**LOC314140 Ribose-phosphate diphosphokinase, Rattus norvegicus**

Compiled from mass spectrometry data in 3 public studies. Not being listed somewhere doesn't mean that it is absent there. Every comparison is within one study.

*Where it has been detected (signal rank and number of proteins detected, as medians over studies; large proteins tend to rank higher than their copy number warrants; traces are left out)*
neurointermediate lobe of pituitary  no. 720 of 7000 (1 study)
spermatids  no. 1300 of 4200 (1 study)
Sertoli cells  no. 1400 of 4400 (1 study)
spermatocytes  no. 1500 of 4300 (1 study)
heart left ventricle  no. 2000 of 3300 (1 study)